== Camk2d (Calcium/calmodulin-dependent protein kinase type II subunit delta) in Mus musculus (entries 1 to 227 of 454) ==

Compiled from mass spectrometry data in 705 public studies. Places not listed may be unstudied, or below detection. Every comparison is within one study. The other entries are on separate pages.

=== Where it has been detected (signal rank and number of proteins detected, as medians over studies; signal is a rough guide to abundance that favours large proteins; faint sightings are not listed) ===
- neural retina [#320 of 6200 (2 studies, 110 to 530)]
- Purkinje cells [#220 of 2600 (1 study)]
- olfactory bulb [#300 of 4800 (2 studies, 170 to 420)]
- retina [#270 of 3100 (15 studies, middle half 200 to 330)]
- frontal cortex [#410 of 4200 (3 studies, 220 to 600)]
- splenic red pulp macrophages [#500 of 6400 (1 study)]
- tendon [#340 of 3000 (2 studies, 180 to 510)]
- left atrium [#460 of 5300 (2 studies, 440 to 490)]
- dorsal root ganglion [#580 of 7900 (3 studies, 540 to 1000)]
- lung fibroblasts [#550 of 7100 (1 study)]
- muscle-tendon junction [#380 of 3400 (1 study)]
- cerebellum [#410 of 3600 (11 studies, middle half 360 to 610)]
- right atrium [#500 of 5500 (2 studies, 450 to 560)]
- cortico-hippocampal neurons [#440 of 3800 (1 study)]
- primary neurons [#710 of 9200 (1 study)]
- hypothalamus [#470 of 3900 (9 studies, middle half 430 to 720)]
- thalamus [#540 of 5200 (2 studies, 480 to 590)]
- intestinal smooth muscle [#230 of 960 (1 study)]
- cone photoreceptors [#260 of 1100 (1 study)]
- tenocytes [#610 of 6200 (1 study)]
- cancer-associated fibroblasts [#580 of 5500 (1 study)]
- orthotopic ovarian tumor [#240 of 930 (1 study)]
- nucleus pulposus [#520 of 4300 (1 study)]
- gastric epithelial cells [#560 of 4400 (1 study)]
- lens fiber cells [#410 of 2300 (1 study)]
- thoracic aorta [#580 of 4400 (2 studies, 560 to 590)]
- liver sinusoidal endothelial cells [#710 of 6500 (1 study)]
- intestinal villus [#280 of 1000 (1 study)]
- dentate gyrus [#550 of 3800 (2 studies, 400 to 690)]
- liver endothelial cells [#570 of 4100 (1 study)]
- marginal zone B cells [#630 of 4900 (1 study)]
- splenic marginal zone B cells [#640 of 4900 (1 study)]
- KP-1 cells [#560 of 3600 (1 study)]
- left ventricle [#640 of 4700 (6 studies, 550 to 650)]
- mixed forebrain culture [#540 of 3300 (1 study)]
- muscle [#550 of 3500 (3 studies, 480 to 1100)]
- right ventricle [#660 of 4800 (4 studies, 620 to 770)]
- bEnd.3 cells [#700 of 5300 (2 studies, 610 to 790)]
- skin fibroblasts [#700 of 5400 (1 study)]
- stomach [#850 of 7700 (3 studies, 820 to 900)]
- KPK cells [#600 of 3700 (1 study)]
- brain [#660 of 4400 (46 studies, middle half 520 to 1000)]
- peritoneal mast cells [#690 of 4700 (1 study)]
- lung adenocarcinoma cells [#750 of 5500 (1 study)]
- cerebral cortex [#700 of 4500 (15 studies, middle half 520 to 790)]
- ventral tegmental area [#590 of 3200 (1 study)]
- hippocampal graft (Homo sapiens with Mus musculus) [#930 of 7600 (1 study)]
- large intestine [#940 of 7300 (1 study)]
- cultured microglia [#920 of 7000 (1 study)]
- pericytes [#780 of 5000 (1 study)]
- ileum [#680 of 3800 (2 studies, 570 to 800)]
- B cells [#860 of 6000 (3 studies, 760 to 1400)]
- alveolar macrophages [#710 of 4000 (1 study)]
- brainstem [#800 of 5000 (2 studies, 670 to 930)]
- rod photoreceptors [#380 of 1100 (1 study)]
- prefrontal cortex [#890 of 5600 (4 studies, 530 to 1200)]
- cortex [#540 of 2100 (4 studies, 480 to 880)]
- spleen B cells [#920 of 5900 (2 studies, 910 to 920)]
- RIL-175 cells [#530 of 1900 (1 study)]
- heart left ventricle [#570 of 2200 (5 studies, 420 to 960)]
- spinal cord macrophages [#1100 of 8400 (1 study)]
- heart [#710 of 3400 (35 studies, middle half 560 to 860)]
- cecum [#800 of 4200 (1 study)]
- activated B cells [#1100 of 7800 (2 studies, 840 to 1400)]
- forebrain [#850 of 4700 (2 studies, 630 to 1100)]
- heart infarct border zone [#670 of 2900 (1 study)]
- Hoxb8-derived macrophages [#820 of 4300 (1 study)]
- aortic root [#620 of 2400 (1 study)]
- gonadal white adipocytes [#1100 of 7600 (1 study)]
- lung tumor-derived cells [#540 of 1800 (1 study)]
- Paneth cells (Mus musculus with Salmonella enterica) [#860 of 4600 (1 study)]
- striatum [#870 of 4700 (11 studies, middle half 580 to 980)]
- induced regulatory T cells [#780 of 3800 (1 study)]
- kidney glomerulus [#1200 of 8800 (1 study)]
- Neuro-2a cells [#1100 of 6900 (3 studies, 800 to 1400)]
- hippocampus [#820 of 4100 (43 studies, middle half 620 to 940)]
- calvarial osteoblasts [#900 of 4800 (1 study)]
- glomeruli [#1300 of 9700 (1 study)]
- bone marrow [#1100 of 7600 (2 studies, 700 to 1600)]
- peritoneal exudate cells [#900 of 4700 (1 study)]
- jejunum [#880 of 4500 (4 studies, 660 to 1100)]
- Paneth cells [#880 of 4600 (1 study)]
- B16 cells [#980 of 5600 (1 study)]
- peritoneal macrophages [#1100 of 6800 (1 study)]
- hippocampal neurons [#1100 of 7300 (2 studies, 1100 to 1200)]
- microglia [#1000 of 5600 (10 studies, middle half 710 to 1100)]
- type II pneumocytes [#540 of 1600 (1 study)]
- inhibitory forebrain neurons [#820 of 3800 (1 study)]
- distal colon [#1100 of 6000 (1 study)]
- embryonic fibroblasts [#950 of 4800 (24 studies, middle half 800 to 1300)]
- sciatic nerve [#1000 of 5500 (6 studies, 730 to 1200)]
- small intestine [#1100 of 6000 (2 studies, 820 to 1300)]
- proximal colon [#1100 of 5900 (1 study)]
- midbrain [#980 of 5100 (1 study)]
- intestinal organoids [#940 of 4600 (3 studies, 790 to 2900)]
- spinal cord [#800 of 3300 (6 studies, 190 to 960)]
- 3T3-L1 adipocytes [#770 of 3000 (1 study)]
- colon (Mus musculus with Citrobacter rodentium) [#980 of 4700 (1 study)]
- bone marrow-derived macrophages [#940 of 4300 (12 studies, middle half 870 to 1200)]
- bone marrow-derived dendritic cells (Mus musculus with Murine coronavirus) [#730 of 2600 (1 study)]
- TtT/GF cells [#640 of 2000 (1 study)]
- nucleus accumbens [#600 of 1700 (4 studies, 390 to 800)]
- LLC cells [#1100 of 5500 (1 study)]
- aorta [#870 of 3600 (5 studies, 440 to 1100)]
- gonadal adipose tissue [#1200 of 6400 (1 study)]
- peripheral nerve [#800 of 2900 (1 study)]
- macrophages [#1100 of 5500 (2 studies, 690 to 1500)]
- medial forebrain bundle [#570 of 1500 (1 study)]
- lung [#1100 of 5000 (21 studies, middle half 810 to 1400)]
- spleen [#1200 of 6300 (12 studies, middle half 720 to 1400)]
- epididymal white adipose tissue [#1000 of 4800 (5 studies, 420 to 1500)]
- NIH-3T3 cells [#1000 of 4600 (8 studies, middle half 820 to 1300)]
- superior mesenteric artery [#740 of 2400 (1 study)]
- medial prefrontal cortex [#740 of 2400 (1 study)]
- cortical neurons [#1100 of 5500 (7 studies, 520 to 2800)]
- cortical astrocytes [#950 of 3900 (2 studies, 440 to 1500)]
- aortic arch [#680 of 1900 (2 studies, 440 to 920)]
- astrocytes [#1300 of 6800 (2 studies, 1000 to 1500)]
- preosteoclasts [#1100 of 5600 (1 study)]
- cochlea [#560 of 1300 (1 study)]
- pancreatic cancer organoids [#1100 of 5100 (1 study)]
- corpus callosum [#1100 of 5100 (2 studies, 54 to 2200)]
- cerebral microvessels [#750 of 2300 (1 study)]
- naive CD8+ T cells [#1100 of 4700 (2 studies, 920 to 1200)]
- lung endothelial cells [#470 of 900 (1 study)]
- adipose tissue [#1300 of 6500 (1 study)]
- cardiomyocytes [#680 of 1800 (3 studies, 540 to 970)]
- ventral mesencephalon [#610 of 1500 (1 study)]
- pancreatic cancer cells [#1400 of 7100 (1 study)]
- gastrocnemius muscle [#940 of 3400 (5 studies, 490 to 1100)]
- Th2 cells [#1400 of 7200 (2 studies, 1200 to 1600)]
- colon [#940 of 3400 (11 studies, middle half 810 to 1100)]
- skeletal muscle endothelial cells [#460 of 810 (1 study)]
- iKras PDAC cells [#1200 of 5100 (1 study)]
- bone marrow-derived dendritic cells [#820 of 2600 (1 study)]
- B16-F10 cells [#1400 of 7400 (1 study)]
- intestinal crypt (Paneth cell-enriched) [#520 of 1000 (1 study)]
- C2C12 cells [#1300 of 6100 (2 studies, 1100 to 1400)]
- glomerulus [#1100 of 4200 (5 studies, 760 to 1300)]
- heart endothelial cells [#490 of 820 (1 study)]
- CD4+ T cells [#1400 of 6600 (8 studies, middle half 1200 to 1700)]
- alveolar type 2 cells [#1100 of 3700 (1 study)]
- quadriceps muscle [#970 of 3100 (3 studies, 890 to 1200)]
- subcutaneous adipose tissue [#1400 of 6200 (2 studies, 1100 to 1700)]
- suprachiasmatic nucleus [#680 of 1500 (1 study)]
- liver-recruited macrophages [#1200 of 4600 (1 study)]
- thymus [#1500 of 7800 (3 studies, 1200 to 2100)]
- E0771 cells [#1400 of 6000 (1 study)]
- BV-2 cells [#1400 of 6000 (5 studies, 1200 to 3500)]
- MII oocytes [#1300 of 5200 (2 studies, 930 to 1700)]
- skeletal muscle [#1100 of 3500 (14 studies, middle half 730 to 1200)]
- IMG microglial cells [#1600 of 7700 (2 studies)]
- forebrain excitatory neurons [#1200 of 4700 (1 study)]
- bone marrow-derived macrophages (Mus musculus with Mycobacterium avium) [#840 of 2100 (1 study)]
- sublingual gland [#1100 of 3900 (1 study)]
- immortalized macrophages [#1100 of 3400 (2 studies, 900 to 1200)]
- J774A.1 cells [#1400 of 5900 (1 study)]
- lymph node T cells [#1500 of 7000 (1 study)]
- subcutaneous white adipose tissue [#1400 of 6100 (3 studies, 1300 to 1700)]
- intestinal epithelial cells [#1600 of 7300 (1 study)]
- primary myoblasts [#1300 of 5000 (2 studies, 1000 to 1600)]
- hepatoma cells [#1700 of 8600 (1 study)]
- soleus muscle [#1300 of 4800 (5 studies, 470 to 1600)]
- colonic mucus [#740 of 1500 (1 study)]
- skeletal muscle fibers [#810 of 1800 (1 study)]
- saliva [#900 of 2200 (1 study)]
- motor cortex [#870 of 2100 (1 study)]
- kidney (Mus musculus with Mouse kidney parvovirus) [#870 of 2100 (1 study)]
- kidney tubules [#1500 of 6100 (2 studies, 1400 to 1500)]
- submandibular gland [#1200 of 3900 (1 study)]
- NCU10K cells [#1200 of 3600 (1 study)]
- visceral adipose tissue [#1500 of 6300 (2 studies, 1000 to 2100)]
- cardiac endothelial cells [#900 of 2100 (1 study)]
- tibialis anterior muscle [#960 of 2400 (2 studies, 820 to 1100)]
- caudate putamen [#750 of 1500 (1 study)]
- ovary [#1600 of 6900 (2 studies, 1300 to 1900)]
- colon epithelium (Mus musculus with Citrobacter rodentium) [#1600 of 6300 (1 study)]
- brain endothelial cells [#1200 of 3700 (6 studies, 560 to 1900)]
- muscle stem cells [#1500 of 5900 (2 studies, 1100 to 1900)]
- Th17 cells [#1400 of 4600 (2 studies, 970 to 1800)]
- cardiac outflow tract [#1600 of 6200 (1 study)]
- skin [#1100 of 2700 (3 studies, 740 to 2100)]
- mIMCD-3 cells [#1500 of 5100 (2 studies)]
- fibroblasts [#1700 of 6400 (2 studies, 1300 to 2100)]
- NSC-34 cells [#1700 of 6300 (1 study)]
- late 2-cell embryo [#1500 of 5200 (2 studies, 850 to 2200)]
- podocytes [#1600 of 5500 (2 studies, 1500 to 1600)]
- Pfa1 embryonic fibroblasts [#1100 of 2800 (1 study)]
- cortical neurons (Mus musculus with West Nile virus) [#1500 of 4800 (1 study)]
- cultured hippocampal neurons [#1400 of 4400 (1 study)]
- cortical thymic epithelial cells [#1200 of 2900 (1 study)]
- C2C12 myotubes [#1300 of 3800 (3 studies, 1100 to 1500)]
- glomerular endothelial cells [#1300 of 4000 (1 study)]
- late 1-cell embryo [#1500 of 5200 (2 studies, 890 to 2200)]
- cortical cultures [#1400 of 4200 (1 study)]
- GT1-7 cells [#1300 of 3700 (1 study)]
- MIN6 cells [#1600 of 5600 (2 studies, 540 to 2700)]
- cortical GFP-negative cells [#1400 of 3900 (2 studies, 1200 to 1500)]
- kidney medullary cells [#1400 of 4200 (1 study)]
- Hepa 1-6 cells [#1700 of 6100 (2 studies, 1600 to 1900)]
- CT26 cells [#1000 of 2100 (1 study)]
- osteoclasts [#1300 of 3400 (1 study)]
- T-cell blasts [#1400 of 4100 (1 study)]
- pulmonary artery smooth muscle cells [#1100 of 2200 (1 study)]
- diaphragm [#1800 of 6100 (1 study)]
- AML12 cells [#1700 of 5800 (2 studies, 1700 to 1800)]
- brown adipose tissue [#1500 of 4500 (10 studies, middle half 1300 to 1900)]
- naive CD4+ T cells [#1300 of 3100 (3 studies, 1000 to 2200)]
- small intestine epithelium [#1500 of 4200 (2 studies, 1400 to 1600)]
- circle of Willis [#1500 of 4000 (1 study)]
- reprogrammed hepatocytes [#1400 of 3800 (1 study)]
- rectus femoris muscle [#1200 of 2700 (1 study)]
- intestine [#1800 of 6000 (4 studies, 1100 to 2500)]
- CLU177 cells [#1500 of 4100 (1 study)]
- colon epithelial cells [#1700 of 4700 (5 studies, 1200 to 2400)]
- paw skin [#2000 of 6900 (2 studies, 1900 to 2200)]
- kidney [#1800 of 5200 (21 studies, middle half 1500 to 2700)]
- C2C12 myoblasts [#1000 of 1700 (1 study)]
- neuroblastoma tumor [#2300 of 8200 (2 studies, 970 to 3600)]
- CD8+ T cells [#2100 of 6700 (13 studies, middle half 1400 to 2300)]
- mast cells [#2100 of 6600 (1 study)]
- mesangial cells [#1500 of 3500 (1 study)]
- activated splenocytes [#1800 of 5000 (1 study)]
- T cells [#2000 of 6100 (3 studies, 1700 to 2200)]
- Y1 cells [#1500 of 3400 (1 study)]
- cerebrospinal fluid [#1200 of 2200 (3 studies, 1100 to 1700)]
- natural killer cells [#1800 of 4600 (1 study)]